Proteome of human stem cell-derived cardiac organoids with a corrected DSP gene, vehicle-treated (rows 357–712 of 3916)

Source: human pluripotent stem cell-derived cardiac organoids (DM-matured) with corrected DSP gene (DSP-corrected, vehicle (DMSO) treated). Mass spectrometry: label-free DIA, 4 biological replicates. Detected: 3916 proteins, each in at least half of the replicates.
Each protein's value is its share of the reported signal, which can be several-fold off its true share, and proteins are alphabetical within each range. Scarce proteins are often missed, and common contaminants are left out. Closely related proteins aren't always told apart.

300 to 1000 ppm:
{"Gene name": "ADCY5", "Protein name": "Adenylate cyclase type 5"}
{"Gene name": "ADD1", "Protein name": "Alpha-adducin"}
{"Gene name": "ADD3", "Protein name": "Gamma-adducin"}
{"Gene name": "AGRN", "Protein name": "Agrin"}
{"Gene name": "AK2", "Protein name": "Adenylate kinase 2, mitochondrial"}
{"Gene name": "ALDH6A1", "Protein name": "Methylmalonate-semialdehyde/malonate-semialdehyde dehydrogenase [acylating], mitochondrial"}
{"Gene name": "ALDH7A1", "Protein name": "Alpha-aminoadipic semialdehyde dehydrogenase"}
{"Gene name": "ARF4", "Protein name": "ADP-ribosylation factor 4"}
{"Gene name": "ARHGDIA", "Protein name": "Rho GDP-dissociation inhibitor 1"}
{"Gene name": "ARPC4", "Protein name": "Actin-related protein 2/3 complex subunit 4"}
{"Gene name": "ASAH1", "Protein name": "Acid ceramidase"}
{"Gene name": "BAG3", "Protein name": "BAG family molecular chaperone regulator 3"}
{"Gene name": "BCAM", "Protein name": "Basal cell adhesion molecule"}
{"Gene name": "BLMH", "Protein name": "Bleomycin hydrolase"}
{"Gene name": "C1QBP", "Protein name": "Complement component 1 Q subcomponent-binding protein, mitochondrial"}
{"Gene name": "CAMK2D", "Protein name": "Calcium/calmodulin-dependent protein kinase type II subunit delta"}
{"Gene name": "CAP2/CAP1", "Protein name": "Adenylyl cyclase-associated protein 2"}
{"Gene name": "CAPZA1", "Protein name": "F-actin-capping protein subunit alpha-1"}
{"Gene name": "CAPZA2", "Protein name": "F-actin-capping protein subunit alpha-2"}
{"Gene name": "CARHSP1", "Protein name": "Calcium-regulated heat-stable protein 1"}
{"Gene name": "CCT4", "Protein name": "T-complex protein 1 subunit delta"}
{"Gene name": "CCT5", "Protein name": "T-complex protein 1 subunit epsilon"}
{"Gene name": "CKMT2", "Protein name": "Creatine kinase S-type, mitochondrial"}
{"Gene name": "CLIC4", "Protein name": "Chloride intracellular channel protein 4"}
{"Gene name": "CLNS1A", "Protein name": "Methylosome subunit pICln"}
{"Gene name": "COL14A1", "Protein name": "Collagen alpha-1(XIV) chain"}
{"Gene name": "COL6A1", "Protein name": "Collagen alpha-1(VI) chain"}
{"Gene name": "COX6C", "Protein name": "Cytochrome c oxidase subunit 6C"}
{"Gene name": "CTNNA1/CTNNA2", "Protein name": "Catenin alpha-1"}
{"Gene name": "CTNNA3", "Protein name": "Catenin alpha-3"}
{"Gene name": "CTNNB1", "Protein name": "Catenin beta-1"}
{"Gene name": "CTNND1", "Protein name": "Catenin delta-1"}
{"Gene name": "CTSD", "Protein name": "Cathepsin D"}
{"Gene name": "CTTN", "Protein name": "Src substrate cortactin"}
{"Gene name": "CYB5B", "Protein name": "Cytochrome b5 type B"}
{"Gene name": "CYB5R1", "Protein name": "NADH-cytochrome b5 reductase 1"}
{"Gene name": "CYC1", "Protein name": "Cytochrome c1, heme protein, mitochondrial"}
{"Gene name": "DAZAP1", "Protein name": "DAZ-associated protein 1"}
{"Gene name": "DBI", "Protein name": "Acyl-CoA-binding protein"}
{"Gene name": "DBN1", "Protein name": "Drebrin"}
{"Gene name": "DHX9", "Protein name": "ATP-dependent RNA helicase A"}
{"Gene name": "ECI1", "Protein name": "Enoyl-CoA delta isomerase 1, mitochondrial"}
{"Gene name": "EIF3A", "Protein name": "Eukaryotic translation initiation factor 3 subunit A"}
{"Gene name": "ELOB", "Protein name": "Elongin-B"}
{"Gene name": "EMILIN2", "Protein name": "EMILIN-2"}
{"Gene name": "ESD", "Protein name": "S-formylglutathione hydrolase"}
{"Gene name": "FABP5", "Protein name": "Fatty acid-binding protein 5"}
{"Gene name": "FAM162A", "Protein name": "Protein FAM162A"}
{"Gene name": "FASN", "Protein name": "Fatty acid synthase"}
{"Gene name": "FBL", "Protein name": "rRNA 2'-O-methyltransferase fibrillarin"}
{"Gene name": "FN1", "Protein name": "Fibronectin"}
{"Gene name": "FTL", "Protein name": "Ferritin light chain"}
{"Gene name": "GANAB", "Protein name": "Neutral alpha-glucosidase AB"}
{"Gene name": "GLO1", "Protein name": "Lactoylglutathione lyase"}
{"Gene name": "GLUD1/GLUD2", "Protein name": "Glutamate dehydrogenase 1, mitochondrial"}
{"Gene name": "GNAI2", "Protein name": "Guanine nucleotide-binding protein G(i) subunit alpha-2"}
{"Gene name": "GNB1/GNB2", "Protein name": "Guanine nucleotide-binding protein G(I)/G(S)/G(T) subunit beta-1"}
{"Gene name": "GSTK1", "Protein name": "Glutathione S-transferase kappa 1"}
{"Gene name": "GSTO1", "Protein name": "Glutathione S-transferase omega-1"}
{"Gene name": "HADH", "Protein name": "Hydroxyacyl-coenzyme A dehydrogenase, mitochondrial"}
{"Gene name": "HDGF", "Protein name": "Hepatoma-derived growth factor"}
{"Gene name": "HNRNPH3", "Protein name": "Heterogeneous nuclear ribonucleoprotein H3"}
{"Gene name": "HNRNPL", "Protein name": "Heterogeneous nuclear ribonucleoprotein L"}
{"Gene name": "HP1BP3", "Protein name": "Heterochromatin protein 1-binding protein 3"}
{"Gene name": "HSDL1", "Protein name": "Inactive hydroxysteroid dehydrogenase-like protein 1"}
{"Gene name": "HTRA1", "Protein name": "Serine protease HTRA1"}
{"Gene name": "HYOU1", "Protein name": "Hypoxia up-regulated protein 1"}
{"Gene name": "IGF2BP1", "Protein name": "Insulin-like growth factor 2 mRNA-binding protein 1"}
{"Gene name": "IGF2BP3", "Protein name": "Insulin-like growth factor 2 mRNA-binding protein 3"}
{"Gene name": "ILF2", "Protein name": "Interleukin enhancer-binding factor 2"}
{"Gene name": "INPP4B", "Protein name": "Inositol polyphosphate 4-phosphatase type II"}
{"Gene name": "ISYNA1", "Protein name": "Inositol-3-phosphate synthase 1"}
{"Gene name": "ITGB1", "Protein name": "Integrin beta-1"}
{"Gene name": "IVD", "Protein name": "Isovaleryl-CoA dehydrogenase, mitochondrial"}
{"Gene name": "KHDRBS1", "Protein name": "KH domain-containing, RNA-binding, signal transduction-associated protein 1"}
{"Gene name": "KHSRP", "Protein name": "Far upstream element-binding protein 2"}
{"Gene name": "KRT18", "Protein name": "Keratin, type I cytoskeletal 18"}
{"Gene name": "LAMB2", "Protein name": "Laminin subunit beta-2"}
{"Gene name": "LRPPRC", "Protein name": "Leucine-rich PPR motif-containing protein, mitochondrial"}
{"Gene name": "LUM", "Protein name": "Lumican"}
{"Gene name": "MACROH2A2", "Protein name": "Core histone macro-H2A.2"}
{"Gene name": "MAP4", "Protein name": "Microtubule-associated protein 4"}
{"Gene name": "MFAP2", "Protein name": "Microfibrillar-associated protein 2"}
{"Gene name": "MLIP", "Protein name": "Muscular LMNA-interacting protein"}
{"Gene name": "MSN", "Protein name": "Moesin"}
{"Gene name": "MTPN", "Protein name": "Myotrophin"}
{"Gene name": "MYL6", "Protein name": "Myosin light polypeptide 6"}
{"Gene name": "MYL9", "Protein name": "Myosin regulatory light polypeptide 9"}
{"Gene name": "MYOZ2", "Protein name": "Myozenin-2"}
{"Gene name": "NACA", "Protein name": "Nascent polypeptide-associated complex subunit alpha, muscle-specific form"}
{"Gene name": "NAP1L4", "Protein name": "Nucleosome assembly protein 1-like 4"}
{"Gene name": "NDUFA13", "Protein name": "NADH dehydrogenase [ubiquinone] 1 alpha subcomplex subunit 13"}
{"Gene name": "NDUFA5", "Protein name": "NADH dehydrogenase [ubiquinone] 1 alpha subcomplex subunit 5"}
{"Gene name": "NDUFB11", "Protein name": "NADH dehydrogenase [ubiquinone] 1 beta subcomplex subunit 11, mitochondrial"}
{"Gene name": "NDUFS3", "Protein name": "NADH dehydrogenase [ubiquinone] iron-sulfur protein 3, mitochondrial"}
{"Gene name": "NDUFS8", "Protein name": "NADH dehydrogenase [ubiquinone] iron-sulfur protein 8, mitochondrial"}
{"Gene name": "NEBL", "Protein name": "Nebulette"}
{"Gene name": "NEXN", "Protein name": "Nexilin"}
{"Gene name": "NIPSNAP1", "Protein name": "Protein NipSnap homolog 1"}
{"Gene name": "NPEPPSL1/NPEPPS", "Protein name": "Puromycin-sensitive aminopeptidase-like protein"}
{"Gene name": "OXCT1/OXCT2", "Protein name": "Succinyl-CoA:3-ketoacid coenzyme A transferase 1, mitochondrial"}
{"Gene name": "PAFAH1B1", "Protein name": "Platelet-activating factor acetylhydrolase IB subunit beta"}
{"Gene name": "PAFAH1B3", "Protein name": "Platelet-activating factor acetylhydrolase IB subunit alpha1"}
{"Gene name": "PARK7", "Protein name": "Parkinson disease protein 7"}
{"Gene name": "PARP1", "Protein name": "Poly [ADP-ribose] polymerase 1"}
{"Gene name": "PLD3", "Protein name": "5'-3' exonuclease PLD3"}
{"Gene name": "PPP1R12A", "Protein name": "Protein phosphatase 1 regulatory subunit 12A"}
{"Gene name": "PRKAR1A", "Protein name": "cAMP-dependent protein kinase type I-alpha regulatory subunit"}
{"Gene name": "PSMA1", "Protein name": "Proteasome subunit alpha type-1"}
{"Gene name": "PSMB1", "Protein name": "Proteasome subunit beta type-1"}
{"Gene name": "PSMB2", "Protein name": "Proteasome subunit beta type-2"}
{"Gene name": "PSMB6", "Protein name": "Proteasome subunit beta type-6"}
{"Gene name": "PSMC6", "Protein name": "26S proteasome regulatory subunit 10B"}
{"Gene name": "PTGES3", "Protein name": "Prostaglandin E synthase 3"}
{"Gene name": "RAB11A/RAB11B", "Protein name": "Ras-related protein Rab-11A"}
{"Gene name": "RAB2A/RAB2B", "Protein name": "Ras-related protein Rab-2A"}
{"Gene name": "RBMX", "Protein name": "RNA-binding motif protein, X chromosome"}
{"Gene name": "RNH1", "Protein name": "Ribonuclease inhibitor"}
{"Gene name": "RPL10/RPL10L", "Protein name": "Large ribosomal subunit protein uL16"}
{"Gene name": "RPL12", "Protein name": "Large ribosomal subunit protein uL11"}
{"Gene name": "RPL13AP3/RPL13A", "Protein name": "Putative ribosomal protein uL13-like"}
{"Gene name": "RPL18A", "Protein name": "Large ribosomal subunit protein eL20"}
{"Gene name": "RPL19", "Protein name": "Large ribosomal subunit protein eL19"}
{"Gene name": "RPL22", "Protein name": "Large ribosomal subunit protein eL22"}
{"Gene name": "RPL23", "Protein name": "Large ribosomal subunit protein uL14"}
{"Gene name": "RPL23A", "Protein name": "Large ribosomal subunit protein uL23"}
{"Gene name": "RPL26/RPL26L1", "Protein name": "Large ribosomal subunit protein uL24"}
{"Gene name": "RPL36", "Protein name": "Large ribosomal subunit protein eL36"}
{"Gene name": "RPN1", "Protein name": "Dolichyl-diphosphooligosaccharide--protein glycosyltransferase subunit 1"}
{"Gene name": "RPS10P5/RPS10", "Protein name": "Putative ribosomal protein eS10-like"}
{"Gene name": "RPS12", "Protein name": "Small ribosomal subunit protein eS12"}
{"Gene name": "RPS13", "Protein name": "Small ribosomal subunit protein uS15"}
{"Gene name": "RPS16", "Protein name": "Small ribosomal subunit protein uS9"}
{"Gene name": "RPS18", "Protein name": "Small ribosomal subunit protein uS13"}
{"Gene name": "RPS19", "Protein name": "Small ribosomal subunit protein eS19"}
{"Gene name": "RPS23", "Protein name": "Small ribosomal subunit protein uS12"}
{"Gene name": "RPS28", "Protein name": "Small ribosomal subunit protein eS28"}
{"Gene name": "RPS5", "Protein name": "Small ribosomal subunit protein uS7"}
{"Gene name": "S100A11", "Protein name": "Protein S100-A11"}
{"Gene name": "SDHA", "Protein name": "Succinate dehydrogenase [ubiquinone] flavoprotein subunit, mitochondrial"}
{"Gene name": "SDHB", "Protein name": "Succinate dehydrogenase [ubiquinone] iron-sulfur subunit, mitochondrial"}
{"Gene name": "SEPTIN2", "Protein name": "Septin-2"}
{"Gene name": "SERPINB6/SERPINB8", "Protein name": "Serpin B6"}
{"Gene name": "SKP1", "Protein name": "S-phase kinase-associated protein 1"}
{"Gene name": "SLC25A11", "Protein name": "Mitochondrial 2-oxoglutarate/malate carrier protein"}
{"Gene name": "SLC25A12", "Protein name": "Electrogenic aspartate/glutamate antiporter SLC25A12, mitochondrial"}
{"Gene name": "SLC27A6", "Protein name": "Long-chain fatty acid transport protein 6"}
{"Gene name": "SMYD1", "Protein name": "Histone-lysine N-methyltransferase SMYD1"}
{"Gene name": "SNRPD3", "Protein name": "Small nuclear ribonucleoprotein Sm D3"}
{"Gene name": "SNRPE", "Protein name": "Small nuclear ribonucleoprotein E"}
{"Gene name": "SRSF3", "Protein name": "Serine/arginine-rich splicing factor 3"}
{"Gene name": "SRSF5", "Protein name": "Serine/arginine-rich splicing factor 5"}
{"Gene name": "SSB", "Protein name": "Lupus La protein"}
{"Gene name": "SUCLG1", "Protein name": "Succinate--CoA ligase [ADP/GDP-forming] subunit alpha, mitochondrial"}
{"Gene name": "SYNCRIP", "Protein name": "Heterogeneous nuclear ribonucleoprotein Q"}
{"Gene name": "SYNPO2L", "Protein name": "Synaptopodin 2-like protein"}
{"Gene name": "TAGLN", "Protein name": "Transgelin"}
{"Gene name": "TCP1", "Protein name": "T-complex protein 1 subunit alpha"}
{"Gene name": "TF", "Protein name": "Serotransferrin"}
{"Gene name": "TLN1", "Protein name": "Talin-1"}
{"Gene name": "TRA2B", "Protein name": "Transformer-2 protein homolog beta"}
{"Gene name": "TRIOBP", "Protein name": "TRIO and F-actin-binding protein"}
{"Gene name": "TUBB2A/TUBB2B", "Protein name": "Tubulin beta-2A chain"}
{"Gene name": "TUBB6/TUBB3", "Protein name": "Tubulin beta-6 chain"}
{"Gene name": "UBE2L5/UBE2L3", "Protein name": "Ubiquitin-conjugating enzyme E2 L5"}
{"Gene name": "UBE2N", "Protein name": "Ubiquitin-conjugating enzyme E2 N"}
{"Gene name": "UQCRB", "Protein name": "Cytochrome b-c1 complex subunit 7"}
{"Gene name": "UQCRFS1P1/UQCRFS1", "Protein name": "Putative cytochrome b-c1 complex subunit Rieske-like protein 1"}
{"Gene name": "USP5", "Protein name": "Ubiquitin carboxyl-terminal hydrolase 5"}
{"Gene name": "VAT1", "Protein name": "Synaptic vesicle membrane protein VAT-1 homolog"}
{"Gene name": "XRCC5", "Protein name": "X-ray repair cross-complementing protein 5"}
{"Gene name": "XRCC6", "Protein name": "X-ray repair cross-complementing protein 6"}

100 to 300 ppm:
{"Symbol": "ABAT", "Protein": "4-aminobutyrate aminotransferase, mitochondrial"}
{"Symbol": "ACAA2", "Protein": "3-ketoacyl-CoA thiolase, mitochondrial"}
{"Symbol": "ACADVL", "Protein": "Very long-chain specific acyl-CoA dehydrogenase, mitochondrial"}
{"Symbol": "ACAT2", "Protein": "Acetyl-CoA acetyltransferase, cytosolic"}
{"Symbol": "ACOT13", "Protein": "Acyl-coenzyme A thioesterase 13"}
{"Symbol": "ACOT9", "Protein": "Acyl-coenzyme A thioesterase 9, mitochondrial"}
{"Symbol": "ACTR1A", "Protein": "Alpha-centractin"}
{"Symbol": "ADI1", "Protein": "Acireductone dioxygenase"}
{"Symbol": "AGL", "Protein": "Glycogen debranching enzyme"}
{"Symbol": "ALDH2/ALDH1A2", "Protein": "Aldehyde dehydrogenase, mitochondrial"}
{"Symbol": "ATP2B4/ATP2B1", "Protein": "Plasma membrane calcium-transporting ATPase 4"}
{"Symbol": "ATP5MK", "Protein": "ATP synthase F(0) complex subunit k, mitochondrial"}
{"Symbol": "ATP5PF", "Protein": "ATP synthase peripheral stalk subunit F6, mitochondrial"}
{"Symbol": "ATP6V1C1", "Protein": "V-type proton ATPase subunit C 1"}
{"Symbol": "CAND1", "Protein": "Cullin-associated NEDD8-dissociated protein 1"}
{"Symbol": "CAPNS1", "Protein": "Calpain small subunit 1"}
{"Symbol": "CBX5", "Protein": "Chromobox protein homolog 5"}
{"Symbol": "CCT2", "Protein": "T-complex protein 1 subunit beta"}
{"Symbol": "CCT3", "Protein": "T-complex protein 1 subunit gamma"}
{"Symbol": "CCT7", "Protein": "T-complex protein 1 subunit eta"}
{"Symbol": "CDC42", "Protein": "Cell division control protein 42 homolog"}
{"Symbol": "CHCHD3", "Protein": "MICOS complex subunit MIC19"}
{"Symbol": "COPA", "Protein": "Coatomer subunit alpha"}
{"Symbol": "CPVL", "Protein": "Probable serine carboxypeptidase CPVL"}
{"Symbol": "CRYZ", "Protein": "Quinone oxidoreductase"}
{"Symbol": "CSTB", "Protein": "Cystatin-B"}
{"Symbol": "CYB5A", "Protein": "Cytochrome b5"}
{"Symbol": "DARS1", "Protein": "Aspartate--tRNA ligase, cytoplasmic"}
{"Symbol": "DCN", "Protein": "Decorin"}
{"Symbol": "DDOST", "Protein": "Dolichyl-diphosphooligosaccharide--protein glycosyltransferase 48 kDa subunit"}
{"Symbol": "DNM1L", "Protein": "Dynamin-1-like protein"}
{"Symbol": "DPP7", "Protein": "Dipeptidyl peptidase 2"}
{"Symbol": "DSP", "Protein": "Desmoplakin"}
{"Symbol": "EEF1B2", "Protein": "Elongation factor 1-beta"}
{"Symbol": "EIF4H", "Protein": "Eukaryotic translation initiation factor 4H"}
{"Symbol": "ELAVL1", "Protein": "ELAV-like protein 1"}
{"Symbol": "ENO2", "Protein": "Gamma-enolase"}
{"Symbol": "EPB41/EPB41L1/EPB41L3", "Protein": "Protein 4.1"}
{"Symbol": "EPDR1", "Protein": "Mammalian ependymin-related protein 1"}
{"Symbol": "ERP29", "Protein": "Endoplasmic reticulum resident protein 29"}
{"Symbol": "EWSR1", "Protein": "RNA-binding protein EWS"}
{"Symbol": "FDPS", "Protein": "Farnesyl pyrophosphate synthase"}
{"Symbol": "FGA", "Protein": "Fibrinogen alpha chain"}
{"Symbol": "FGB", "Protein": "Fibrinogen beta chain"}
{"Symbol": "FHL1", "Protein": "Four and a half LIM domains protein 1"}
{"Symbol": "FIS1", "Protein": "Mitochondrial fission 1 protein"}
{"Symbol": "FKBP10", "Protein": "Peptidyl-prolyl cis-trans isomerase FKBP10"}
{"Symbol": "FKBP8", "Protein": "Peptidyl-prolyl cis-trans isomerase FKBP8"}
{"Symbol": "FLNA", "Protein": "Filamin-A"}
{"Symbol": "FSCN1", "Protein": "Fascin"}
{"Symbol": "FUBP1", "Protein": "Far upstream element-binding protein 1"}
{"Symbol": "GET3", "Protein": "ATPase GET3"}
{"Symbol": "GFM2", "Protein": "Ribosome-releasing factor 2, mitochondrial"}
{"Symbol": "GPX7", "Protein": "Glutathione peroxidase 7"}
{"Symbol": "GSR", "Protein": "Glutathione reductase, mitochondrial"}
{"Symbol": "GYG1", "Protein": "Glycogenin-1"}
{"Symbol": "H1-10", "Protein": "Histone H1.10"}
{"Symbol": "HINT1", "Protein": "Adenosine 5'-monophosphoramidase HINT1"}
{"Symbol": "HNRNPUL2", "Protein": "Heterogeneous nuclear ribonucleoprotein U-like protein 2"}
{"Symbol": "HSPA4", "Protein": "Heat shock 70 kDa protein 4"}
{"Symbol": "IARS2", "Protein": "Isoleucine--tRNA ligase, mitochondrial"}
{"Symbol": "IDH1", "Protein": "Isocitrate dehydrogenase [NADP] cytoplasmic"}
{"Symbol": "IGF2BP2", "Protein": "Insulin-like growth factor 2 mRNA-binding protein 2"}
{"Symbol": "IMPA1", "Protein": "Inositol monophosphatase 1"}
{"Symbol": "JUP", "Protein": "Junction plakoglobin"}
{"Symbol": "LGALS3", "Protein": "Galectin-3"}
{"Symbol": "LMAN2", "Protein": "Vesicular integral-membrane protein VIP36"}
{"Symbol": "LMNB2", "Protein": "Lamin-B2"}
{"Symbol": "LRRC59", "Protein": "Leucine-rich repeat-containing protein 59"}
{"Symbol": "MACROD1", "Protein": "ADP-ribose glycohydrolase MACROD1"}
{"Symbol": "MAGOHB/MAGOH", "Protein": "Protein mago nashi homolog 2"}
{"Symbol": "MAP7D1", "Protein": "MAP7 domain-containing protein 1"}
{"Symbol": "MARS1", "Protein": "Methionine--tRNA ligase, cytoplasmic"}
{"Symbol": "MGST2", "Protein": "Microsomal glutathione S-transferase 2"}
{"Symbol": "MTCH2", "Protein": "Mitochondrial carrier homolog 2"}
{"Symbol": "MTHFD1", "Protein": "C-1-tetrahydrofolate synthase, cytoplasmic"}
{"Symbol": "MYH9", "Protein": "Myosin-9"}
{"Symbol": "MYL12A/MYL12B", "Protein": "Myosin regulatory light chain 12A"}
{"Symbol": "NARS1", "Protein": "Asparagine--tRNA ligase, cytoplasmic"}
{"Symbol": "NASP", "Protein": "Nuclear autoantigenic sperm protein"}
{"Symbol": "NCAM1", "Protein": "Neural cell adhesion molecule 1"}
{"Symbol": "NDUFA10", "Protein": "NADH dehydrogenase [ubiquinone] 1 alpha subcomplex subunit 10, mitochondrial"}
{"Symbol": "NDUFA12", "Protein": "NADH dehydrogenase [ubiquinone] 1 alpha subcomplex subunit 12"}
{"Symbol": "NDUFAB1", "Protein": "Acyl carrier protein, mitochondrial"}
{"Symbol": "NDUFB10", "Protein": "NADH dehydrogenase [ubiquinone] 1 beta subcomplex subunit 10"}
{"Symbol": "NDUFB8", "Protein": "NADH dehydrogenase [ubiquinone] 1 beta subcomplex subunit 8, mitochondrial"}
{"Symbol": "NDUFC2", "Protein": "NADH dehydrogenase [ubiquinone] 1 subunit C2"}
{"Symbol": "NDUFS2", "Protein": "NADH dehydrogenase [ubiquinone] iron-sulfur protein 2, mitochondrial"}
{"Symbol": "NDUFS5", "Protein": "NADH dehydrogenase [ubiquinone] iron-sulfur protein 5"}
{"Symbol": "NIPSNAP3A/NIPSNAP3B", "Protein": "Protein NipSnap homolog 3A"}
{"Symbol": "NPTN", "Protein": "Neuroplastin"}
{"Symbol": "NUDT21", "Protein": "Cleavage and polyadenylation specificity factor subunit 5"}
{"Symbol": "NUMA1", "Protein": "Nuclear mitotic apparatus protein 1"}
{"Symbol": "NUTF2", "Protein": "Nuclear transport factor 2"}
{"Symbol": "OBSCN", "Protein": "Obscurin"}
{"Symbol": "PA2G4", "Protein": "Proliferation-associated protein 2G4"}
{"Symbol": "PABPC1/PABPC1L", "Protein": "Polyadenylate-binding protein 1"}
{"Symbol": "PALM2AKAP2", "Protein": "PALM2-AKAP2 fusion protein"}
{"Symbol": "PCBD1", "Protein": "Pterin-4-alpha-carbinolamine dehydratase"}
{"Symbol": "PDK1", "Protein": "[Pyruvate dehydrogenase (acetyl-transferring)] kinase isozyme 1, mitochondrial"}
{"Symbol": "PGD", "Protein": "6-phosphogluconate dehydrogenase, decarboxylating"}
{"Symbol": "PGLS", "Protein": "6-phosphogluconolactonase"}
{"Symbol": "PGM5", "Protein": "Phosphoglucomutase-like protein 5"}
{"Symbol": "PHGDH", "Protein": "D-3-phosphoglycerate dehydrogenase"}
{"Symbol": "PLEC", "Protein": "Plectin"}
{"Symbol": "PLIN3", "Protein": "Perilipin-3"}
{"Symbol": "PPA2", "Protein": "Inorganic pyrophosphatase 2, mitochondrial"}
{"Symbol": "PPP1CB", "Protein": "Serine/threonine-protein phosphatase PP1-beta catalytic subunit"}
{"Symbol": "PREP", "Protein": "Prolyl endopeptidase"}
{"Symbol": "PRKCSH", "Protein": "Glucosidase 2 subunit beta"}
{"Symbol": "PRKDC", "Protein": "DNA-dependent protein kinase catalytic subunit"}
{"Symbol": "PRMT1", "Protein": "Protein arginine N-methyltransferase 1"}
{"Symbol": "PSMA4", "Protein": "Proteasome subunit alpha type-4"}
{"Symbol": "PSMA5", "Protein": "Proteasome subunit alpha type-5"}
{"Symbol": "PSMA6", "Protein": "Proteasome subunit alpha type-6"}
{"Symbol": "PSMA7", "Protein": "Proteasome subunit alpha type-7"}
{"Symbol": "PSMB3", "Protein": "Proteasome subunit beta type-3"}
{"Symbol": "PSMB5", "Protein": "Proteasome subunit beta type-5"}
{"Symbol": "PSMC2", "Protein": "26S proteasome regulatory subunit 7"}
{"Symbol": "PSMD3", "Protein": "26S proteasome non-ATPase regulatory subunit 3"}
{"Symbol": "PSME1", "Protein": "Proteasome activator complex subunit 1"}
{"Symbol": "PYGM", "Protein": "Glycogen phosphorylase, muscle form"}
{"Symbol": "QARS1", "Protein": "Glutamine--tRNA ligase"}
{"Symbol": "QKI", "Protein": "KH domain-containing RNA-binding protein QKI"}
{"Symbol": "RAB10", "Protein": "Ras-related protein Rab-10"}
{"Symbol": "RARS1", "Protein": "Arginine--tRNA ligase, cytoplasmic"}
{"Symbol": "RBM39", "Protein": "RNA-binding protein 39"}
{"Symbol": "RCN1", "Protein": "Reticulocalbin-1"}
{"Symbol": "RDX", "Protein": "Radixin"}
{"Symbol": "REX1BD", "Protein": "Required for excision 1-B domain-containing protein"}
{"Symbol": "RO60", "Protein": "RNA-binding protein RO60"}
{"Symbol": "RPL10A", "Protein": "Large ribosomal subunit protein uL1"}
{"Symbol": "RPL24", "Protein": "Large ribosomal subunit protein eL24"}
{"Symbol": "RPL27", "Protein": "Large ribosomal subunit protein eL27"}
{"Symbol": "RPL32", "Protein": "Large ribosomal subunit protein eL32"}
{"Symbol": "RPL35", "Protein": "Large ribosomal subunit protein uL29"}
{"Symbol": "RPL3L/RPL3", "Protein": "Ribosomal protein uL3-like"}
{"Symbol": "RPL5", "Protein": "Large ribosomal subunit protein uL18"}
{"Symbol": "RPL9", "Protein": "Large ribosomal subunit protein uL6"}
{"Symbol": "RPN2", "Protein": "Dolichyl-diphosphooligosaccharide--protein glycosyltransferase subunit 2"}
{"Symbol": "RPS17", "Protein": "Small ribosomal subunit protein eS17"}
{"Symbol": "RPS21", "Protein": "Small ribosomal subunit protein eS21"}
{"Symbol": "RPS3A", "Protein": "Small ribosomal subunit protein eS1"}
{"Symbol": "SAMM50", "Protein": "Sorting and assembly machinery component 50 homolog"}
{"Symbol": "SARS2", "Protein": "Serine--tRNA ligase, mitochondrial"}
{"Symbol": "SH3BGRL", "Protein": "Adapter SH3BGRL"}
{"Symbol": "SLIRP", "Protein": "SRA stem-loop-interacting RNA-binding protein, mitochondrial"}
{"Symbol": "SND1", "Protein": "Staphylococcal nuclease domain-containing protein 1"}
{"Symbol": "SNRPGP15/SNRPG", "Protein": "Putative small nuclear ribonucleoprotein G-like protein 15"}
{"Symbol": "SNTA1", "Protein": "Alpha-1-syntrophin"}
{"Symbol": "SRP9", "Protein": "Signal recognition particle 9 kDa protein"}
{"Symbol": "SRPX", "Protein": "Sushi repeat-containing protein SRPX"}
{"Symbol": "SRSF10", "Protein": "Serine/arginine-rich splicing factor 10"}
{"Symbol": "SRSF2/SRSF8", "Protein": "Serine/arginine-rich splicing factor 2"}
{"Symbol": "SSR1", "Protein": "Translocon-associated protein subunit alpha"}
{"Symbol": "SSR4", "Protein": "Translocon-associated protein subunit delta"}
{"Symbol": "ST13/ST13P5", "Protein": "Hsc70-interacting protein"}
{"Symbol": "STOML2", "Protein": "Stomatin-like protein 2, mitochondrial"}
{"Symbol": "STT3B", "Protein": "Dolichyl-diphosphooligosaccharide--protein glycosyltransferase subunit STT3B"}
{"Symbol": "SUCLA2", "Protein": "Succinate--CoA ligase [ADP-forming] subunit beta, mitochondrial"}
{"Symbol": "SYNJ2BP", "Protein": "Synaptojanin-2-binding protein"}
{"Symbol": "TAGLN2", "Protein": "Transgelin-2"}
{"Symbol": "TALDO1", "Protein": "Transaldolase"}
{"Symbol": "TARDBP", "Protein": "TAR DNA-binding protein 43"}
{"Symbol": "TJP2", "Protein": "Tight junction protein 2"}
{"Symbol": "TKT", "Protein": "Transketolase"}
{"Symbol": "TNNI3", "Protein": "Troponin I, cardiac muscle"}
{"Symbol": "TOMM22", "Protein": "Mitochondrial import receptor subunit TOM22 homolog"}
{"Symbol": "TPM4", "Protein": "Tropomyosin alpha-4 chain"}
{"Symbol": "TPP1", "Protein": "Tripeptidyl-peptidase 1"}
{"Symbol": "TPT1", "Protein": "TPT1-like protein"}
{"Symbol": "TRAP1", "Protein": "Heat shock protein 75 kDa, mitochondrial"}
{"Symbol": "U2AF2", "Protein": "Splicing factor U2AF 65 kDa subunit"}
{"Symbol": "UBE2D2/UBE2D3", "Protein": "Ubiquitin-conjugating enzyme E2 D2"}
{"Symbol": "UBE2M", "Protein": "NEDD8-conjugating enzyme Ubc12"}
{"Symbol": "UQCRH", "Protein": "Cytochrome b-c1 complex subunit 6, mitochondrial"}
{"Symbol": "UQCRQ", "Protein": "Cytochrome b-c1 complex subunit 8"}
{"Symbol": "VAPA", "Protein": "Vesicle-associated membrane protein-associated protein A"}
{"Symbol": "WNK1", "Protein": "Serine/threonine-protein kinase WNK1"}
{"Symbol": "XPNPEP1", "Protein": "Xaa-Pro aminopeptidase 1"}
{"Symbol": "XPO1", "Protein": "Exportin-1"}
{"Symbol": "YWHAB", "Protein": "14-3-3 protein beta/alpha"}
{"Symbol": "YWHAH", "Protein": "14-3-3 protein eta"}
{"Symbol": "ZYX", "Protein": "Zyxin"}